# NOC2L Nucleolar complex protein 2 homolog in Bos taurus

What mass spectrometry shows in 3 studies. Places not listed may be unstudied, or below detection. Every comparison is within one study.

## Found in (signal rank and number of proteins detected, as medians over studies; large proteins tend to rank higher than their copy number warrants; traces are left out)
• MDBK cells — no. 810 of 3100 (1 study)
• MDBK cells (Bos taurus with Caprine alphaherpesvirus 1) — no. 870 of 3100 (1 study)
• granulosa cells — no. 1600 of 4100 (1 study)
• myoblasts — no. 2100 of 4800 (1 study)